## PA14_19310 (Putative transmembrane protein) in Pseudomonas aeruginosa

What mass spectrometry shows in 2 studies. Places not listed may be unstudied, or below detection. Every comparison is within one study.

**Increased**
  10 h vs 1 h of growth [Pseudomonas aeruginosa PA14 liquid cultures]: 1.6× (n=4)

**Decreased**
  nutrient-replete growth vs 48 h nitrogen starvation [Pseudomonas aeruginosa UCBPP-PA14 cells in MOPS minimal medium]: 11× (n=4)
  3 h vs 1 h of growth [Pseudomonas aeruginosa PA14 liquid cultures]: 1.6× (n=4)